DUF1641 domain-containing protein (MSMEG_2261), Mycolicibacterium smegmatis

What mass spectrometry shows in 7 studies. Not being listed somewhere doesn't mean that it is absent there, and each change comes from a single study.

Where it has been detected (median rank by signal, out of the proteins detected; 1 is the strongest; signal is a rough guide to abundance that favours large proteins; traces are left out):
- cultured cells	#630 of 2700 (6 studies, 15 to 2400)

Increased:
- heat shock 45 °C for 3 h vs 37 °C, wild type, in Mycolicibacterium smegmatis MC2 155 cultures grown in 7H9 medium: 6x (n=3)

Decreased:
- zinc-limited vs zinc-replete medium, in Mycolicibacterium smegmatis mc2155 wild-type cultures: 3.4x (n=3)

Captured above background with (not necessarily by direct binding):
- HA-Mce4A pull-down vs HA control, in anti-HA immunoprecipitates from Mycolicibacterium smegmatis mc2155 cultures: 3x (n=2)